**Proteome of untreated human iPSC-derived cortical forebrain organoids (1 to 445 of 4900)**

Cortical forebrain organoids were grown from the human induced pluripotent stem cell line Sli021. The cells were aggregated into embryoid bodies and pushed toward neural fate with small-molecule inhibitors, then matured for several weeks in medium containing BDNF, GDNF and FGF2. These organoids received no treatment. They served as the baseline in a study testing how plasma from people with treated HIV, and the polyamine spermidine, affect developing brain tissue.

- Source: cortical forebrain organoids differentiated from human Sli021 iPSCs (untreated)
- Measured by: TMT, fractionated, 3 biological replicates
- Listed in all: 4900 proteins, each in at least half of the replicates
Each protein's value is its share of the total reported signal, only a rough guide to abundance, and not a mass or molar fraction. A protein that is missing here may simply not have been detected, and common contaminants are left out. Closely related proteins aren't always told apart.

symbol,accession,share (%)
H4C1,P62805,1.2
VIM,P08670,1
DYNC1H1,Q14204,0.93
GAPDH,P04406,0.61
ATP5F1A,P25705,0.51
ENO1,P06733,0.48
CKB,P12277,0.44
HSPA5,P11021,0.44
MAP1B,P46821,0.41
SPTAN1,Q13813,0.41
UBA1,P22314,0.38
MYH10,P35580,0.38
TUBA1A,Q71U36,0.38
PGK1,P00558,0.38
CLTC,Q00610,0.37
HSPD1,P10809,0.37
HSP90B1,P14625,0.35
EEF2,P13639,0.35
PRKDC,P78527,0.35
HSP90AA1,P07900,0.35
HSPA8,P11142,0.35
PLEC,Q15149,0.33
SPTBN1,Q01082,0.33
PKM,P14618,0.32
CRABP1,P29762,0.32
ACTG1,P63261,0.3
INA,Q16352,0.29
CRMP1,Q14194,0.29
NES,P48681,0.28
TUBB,P07437,0.28
UCHL1,P09936,0.27
VCP,P55072,0.27
HSP90AB1,P08238,0.27
PPIA,P62937,0.26
NCAM1,P13591,0.26
PDIA3,P30101,0.26
NEFM,P07197,0.26
DPYSL3,Q14195,0.26
ATP5F1B,P06576,0.26
HNRNPU,Q00839,0.26
H2BC14,Q99879,0.25
HNRNPM,P52272,0.25
DPYSL5,Q9BPU6,0.24
NPM1,P06748,0.23
PRDX2,P32119,0.23
FLNA,P21333,0.22
MSN,P26038,0.22
NCL,P19338,0.22
HNRNPA2B1,P22626,0.22
DPYSL2,Q16555,0.22
LMNB1,P20700,0.22
HNRNPK,P61978,0.22
ALDOA,P04075,0.22
HYOU1,Q9Y4L1,0.22
FASN,P49327,0.21
CCT8,P50990,0.21
CCT2,P78371,0.21
MAP2,P11137,0.21
RPS4X,P62701,0.2
LDHB,P07195,0.2
PDIA4,P13667,0.2
STIP1,P31948,0.2
TPI1,P60174,0.19
HK1,P19367,0.19
DHX9,Q08211,0.19
PSAP,P07602,0.19
HSPA4,P34932,0.18
FLNC,Q14315,0.18
CKAP4,Q07065,0.18
MDH2,P40926,0.18
CCT5,P48643,0.18
HSPA9,P38646,0.18
NONO,Q15233,0.18
H1-5,P16401,0.18
XRCC6,P12956,0.17
P4HB,P07237,0.17
TKT,P29401,0.17
NSF,P46459,0.17
CAND1,Q86VP6,0.16
AARS1,P49588,0.16
FABP7,O15540,0.16
RPS3A,P61247,0.16
YWHAE,P62258,0.16
ACO2,Q99798,0.16
ANXA6,P08133,0.16
LMNB2,Q03252,0.16
ENO2,P09104,0.16
PARK7,Q99497,0.15
CCT3,P49368,0.15
NEFL,P07196,0.15
H3-3A,P84243,0.15
TUBB3,Q13509,0.15
SFPQ,P23246,0.15
PFN1,P07737,0.15
EEF1A1,P68104,0.15
CANX,P27824,0.14
MATR3,P43243,0.14
TCP1,P17987,0.14
GLUD1,P00367,0.14
XRCC5,P13010,0.14
CCT4,P50991,0.14
CCT7,Q99832,0.14
MAP4,P27816,0.14
FSCN1,Q16658,0.13
RPL4,P36578,0.13
GPI,P06744,0.13
ATP1A3,P13637,0.13
GDI1,P31150,0.13
ANXA5,P08758,0.13
TRIM28,Q13263,0.13
PPIB,P23284,0.13
EEF1G,P26641,0.13
PHB2,Q99623,0.13
IDH2,P48735,0.13
HSPE1,P61604,0.13
GANAB,Q14697,0.13
GFAP,P14136,0.12
PRDX1,Q06830,0.12
RPN1,P04843,0.12
GNAO1,P09471,0.12
NNT,Q13423,0.12
RTN4,Q9NQC3,0.12
MDH1,P40925,0.12
MAPT,P10636,0.12
KHSRP,Q92945,0.12
EZR,P15311,0.12
EIF3A,Q14152,0.12
HNRNPL,P14866,0.12
STXBP1,P61764,0.12
SEPTIN7,Q16181,0.12
RPL7,P18124,0.12
LRP1,Q07954,0.12
PGD,P52209,0.12
MACF1,Q9UPN3,0.12
HNRNPR,O43390,0.12
PSMD2,Q13200,0.11
HNRNPA3,P51991,0.11
IDH1,O75874,0.11
TALDO1,P37837,0.11
CLU,P10909,0.11
LRPPRC,P42704,0.11
DCX,O43602,0.11
NPEPPS,P55786,0.11
TNC,P24821,0.11
NUMA1,Q14980,0.11
ABAT,P80404,0.11
HSD17B4,P51659,0.11
TPR,P12270,0.11
RPL6,Q02878,0.11
PARP1,P09874,0.11
RPL3,P39023,0.11
H1-10,Q92522,0.11
YWHAQ,P27348,0.11
SRSF3,P84103,0.11
RUFY3,Q7L099,0.11
ALDH7A1,P49419,0.11
PSIP1,O75475,0.11
CALR,P27797,0.11
UGGT1,Q9NYU2,0.1
PHGDH,O43175,0.1
SLC25A3,Q00325,0.1
ACTN4,O43707,0.1
SARS1,P49591,0.1
PAICS,P22234,0.1
KPNB1,Q14974,0.1
ACLY,P53396,0.1
HP1BP3,Q5SSJ5,0.1
HMGB1,P09429,0.1
IGF2BP1,Q9NZI8,0.1
IMMT,Q16891,0.099
ILF3,Q12906,0.099
CAPZB,P47756,0.099
EPRS1,P07814,0.099
MYH9,P35579,0.098
YWHAZ,P63104,0.098
PRPF8,Q6P2Q9,0.098
RAB7A,P51149,0.097
SNRNP200,O75643,0.097
ATP5F1C,P36542,0.097
RPL5,P46777,0.097
RPS6,P62753,0.097
PSAT1,Q9Y617,0.096
SPTBN2,O15020,0.096
VDAC2,P45880,0.096
HUWE1,Q7Z6Z7,0.095
ANK2,Q01484,0.095
DCLK1,O15075,0.095
MYO5A,Q9Y4I1,0.095
ATP6V1A,P38606,0.095
EIF5A,P63241,0.094
YARS1,P54577,0.094
SHMT2,P34897,0.094
PRKCSH,P14314,0.094
PHB1,P35232,0.093
CCT6A,P40227,0.093
GARS1,P41250,0.093
MACROH2A1,O75367,0.092
CKAP5,Q14008,0.092
MYEF2,Q9P2K5,0.092
HADHA,P40939,0.092
PYGB,P11216,0.091
PFKM,P08237,0.091
ATP5PO,P48047,0.091
RPS3,P23396,0.09
TOP2B,Q02880,0.09
ST13,P50502,0.089
DPYSL4,O14531,0.089
KIF5C,O60282,0.089
MACROH2A2,Q9P0M6,0.089
ATP6V1B2,P21281,0.089
VDAC1,P21796,0.089
SMC1A,Q14683,0.089
H2AC7,P20671,0.088
SRSF1,Q07955,0.088
SSB,P05455,0.088
CFL1,P23528,0.088
HSPH1,Q92598,0.088
ATP2A2,P16615,0.087
DHX15,O43143,0.087
KTN1,Q86UP2,0.087
HNRNPUL2,Q1KMD3,0.086
DCTN1,Q14203,0.086
DBN1,Q16643,0.086
CORO1C,Q9ULV4,0.086
DLD,P09622,0.086
PSMC6,P62333,0.086
PSMC3,P17980,0.085
CNTN1,Q12860,0.085
PGRMC1,O00264,0.085
VARS1,P26640,0.084
VAPA,Q9P0L0,0.084
LMNA,P02545,0.084
RPS11,P62280,0.084
RPS9,P46781,0.084
DARS1,P14868,0.084
PPP2R1A,P30153,0.083
ALDH5A1,P51649,0.083
BASP1,P80723,0.083
SDHA,P31040,0.083
CLTA,P09496,0.083
SEPTIN2,Q15019,0.082
DDX1,Q92499,0.082
YWHAG,P61981,0.081
PGAM1,P18669,0.081
H2AZ1,P0C0S5,0.081
FABP5,Q01469,0.081
MTHFD1,P11586,0.081
EEA1,Q15075,0.08
GDI2,P50395,0.08
RPS16,P62249,0.08
CNP,P09543,0.08
DDX17,Q92841,0.079
DCTN2,Q13561,0.079
PSMD1,Q99460,0.079
RBMX,P38159,0.079
ALDOC,P09972,0.079
RDX,P35241,0.079
EEF1B2,P24534,0.079
VCL,P18206,0.078
UQCRC2,P22695,0.078
COPA,P53621,0.078
CSE1L,P55060,0.077
SF3B2,Q13435,0.076
ATP5PD,O75947,0.076
TPT1,P13693,0.076
DNM1L,O00429,0.076
KIF5B,P33176,0.076
RACK1,P63244,0.075
GSN,P06396,0.075
STMN1,P16949,0.074
COTL1,Q14019,0.074
TUBB2A,Q13885,0.074
RTCB,Q9Y3I0,0.074
HNRNPC,P07910,0.073
ALDH2,P05091,0.073
ALDH9A1,P49189,0.073
ALDH6A1,Q02252,0.072
SFXN1,Q9H9B4,0.072
RPS2,P15880,0.072
PSMD3,O43242,0.072
APMAP,Q9HDC9,0.072
USP5,P45974,0.072
MARCKS,P29966,0.072
CNDP2,Q96KP4,0.071
SF3B3,Q15393,0.071
CHD4,Q14839,0.071
WDR1,O75083,0.071
TRAP1,Q12931,0.071
TUBB2B,Q9BVA1,0.07
DDX3X,O00571,0.07
VDAC3,Q9Y277,0.07
RPS19,P39019,0.07
ACOX1,Q15067,0.07
MAP1A,P78559,0.07
POR,P16435,0.07
DBI,P07108,0.069
PSMD11,O00231,0.069
RPS10,P46783,0.069
HNRNPD,Q14103,0.069
PSMD12,O00232,0.069
RAN,P62826,0.069
LASP1,Q14847,0.069
AHCY,P23526,0.069
ATP1B1,P05026,0.068
NAP1L4,Q99733,0.068
AKR1A1,P14550,0.068
CS,O75390,0.068
HNRNPA1,P09651,0.068
OPA1,O60313,0.067
DDAH2,O95865,0.067
LRRC47,Q8N1G4,0.067
DDB1,Q16531,0.067
PRDX6,P30041,0.067
PSMC4,P43686,0.067
SRP14,P37108,0.066
CTNND1,O60716,0.066
ADH5,P11766,0.066
FARSB,Q9NSD9,0.066
RPS7,P62081,0.066
SF3B1,O75533,0.066
PRCP,P42785,0.066
KIF2A,O00139,0.066
RPL7A,P62424,0.065
TUFM,P49411,0.065
CAP1,Q01518,0.065
ETFB,P38117,0.065
UBA2,Q9UBT2,0.065
PEBP1,P30086,0.065
PRDX3,P30048,0.065
ERP29,P30040,0.065
RUVBL1,Q9Y265,0.065
ATAD3A,Q9NVI7,0.065
RPLP0,P05388,0.065
GSTP1,P09211,0.064
MAPRE1,Q15691,0.064
GLG1,Q92896,0.064
YWHAH,Q04917,0.064
RPL24,P83731,0.064
NCKAP1,Q9Y2A7,0.063
PEA15,Q15121,0.063
PSMC5,P62195,0.063
EIF4G1,Q04637,0.063
FUBP1,Q96AE4,0.063
LTA4H,P09960,0.063
UQCRC1,P31930,0.063
SCRN1,Q12765,0.063
PAFAH1B1,P43034,0.063
PABPC1,P11940,0.062
NARS1,O43776,0.062
AK1,P00568,0.062
GRB2,P62993,0.062
DLST,P36957,0.062
P4HA1,P13674,0.062
NAP1L1,P55209,0.062
SERPINH1,P50454,0.062
CPNE3,O75131,0.062
ANXA2,P07355,0.061
G6PD,P11413,0.061
ATP1A1,P05023,0.061
PREP,P48147,0.061
ATP6V1E1,P36543,0.061
ASAH1,Q13510,0.061
RTRAF,Q9Y224,0.061
OGA,O60502,0.061
USP9X,Q93008,0.06
BCAP31,P51572,0.06
FKBP4,Q02790,0.06
PSMD6,Q15008,0.06
BZW1,Q7L1Q6,0.06
RUVBL2,Q9Y230,0.06
ACAA2,P42765,0.059
UBR4,Q5T4S7,0.059
CTNNB1,P35222,0.059
NIPSNAP1,Q9BPW8,0.059
FH,P07954,0.059
COX5B,P10606,0.058
HSPA12A,O43301,0.058
EFTUD2,Q15029,0.058
RPS18,P62269,0.058
RPL13A,P40429,0.058
L1CAM,P32004,0.058
RPL32,P62910,0.057
AP2M1,Q96CW1,0.057
THRAP3,Q9Y2W1,0.057
ACTR2,P61160,0.057
RBP1,P09455,0.057
RPS5,P46782,0.056
CTSB,P07858,0.056
RAB11B,Q15907,0.056
GART,P22102,0.056
DDX5,P17844,0.056
MYO18A,Q92614,0.056
PAFAH1B3,Q15102,0.056
ACTC1,P68032,0.056
SND1,Q7KZF4,0.055
SEPTIN9,Q9UHD8,0.055
TOMM70,O94826,0.055
COX6C,P09669,0.055
PDIA6,Q15084,0.055
PSMC1,P62191,0.055
EIF4G2,P78344,0.055
ANP32A,P39687,0.055
CCAR2,Q8N163,0.055
IGF2BP2,Q9Y6M1,0.054
PSMD13,Q9UNM6,0.054
DDX6,P26196,0.054
GCN1,Q92616,0.054
PGM2L1,Q6PCE3,0.054
GTF2I,P78347,0.054
RPL23,P62829,0.054
AKAP12,Q02952,0.054
TOP1,P11387,0.054
ACAT2,Q9BWD1,0.054
RPL8,P62917,0.054
EIF3CL,B5ME19,0.054
COPB2,P35606,0.054
ACOT7,O00154,0.054
PSMA1,P25786,0.054
TLN1,Q9Y490,0.053
HADHB,P55084,0.053
HEXB,P07686,0.053
USO1,O60763,0.053
LSS,P48449,0.053
ARPC2,O15144,0.053
PFKP,Q01813,0.053
HSPA4L,O95757,0.053
PSMA6,P60900,0.053
SYNCRIP,O60506,0.052
SCP2,P22307,0.052
ADD1,P35611,0.052
CTNNA1,P35221,0.052
PSMC2,P35998,0.052
SNRNP70,P08621,0.052
NDUFS1,P28331,0.052
GGH,Q92820,0.052
PSPC1,Q8WXF1,0.052
ACTN1,P12814,0.052
SRI,P30626,0.052
RPL13,P26373,0.052
ECH1,Q13011,0.052
SUGP2,Q8IX01,0.051
GOT1,P17174,0.051
LONP1,P36776,0.051
SEPTIN3,Q9UH03,0.051
HNRNPDL,O14979,0.051

The most abundant proteins include the progenitor markers vimentin and nestin alongside neuronal cytoskeletal proteins such as alpha-internexin, neurofilament medium chain, MAP1B and the DPYSL/CRMP family. This mix indicates tissue made of dividing neural progenitors and young neurons rather than mature cortex. Cellular retinoic acid-binding protein 1 also ranks high, as it often does in developing neural tissue.